== Gallus gallus NP_001269129.1, ES1 protein homolog, mitochondrial-like ==

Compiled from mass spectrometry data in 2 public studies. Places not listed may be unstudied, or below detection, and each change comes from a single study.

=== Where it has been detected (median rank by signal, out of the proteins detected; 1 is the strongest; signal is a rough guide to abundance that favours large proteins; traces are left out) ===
egg tooth | rank 720 of 1400 (1 study)
upper beak epithelium | rank 870 of 1500 (1 study)
DF-1 cells | rank 1300 of 2800 (1 study)
DF-1 cells (Gallus gallus with Infectious bursal disease virus) | rank 2000 of 2900 (1 study)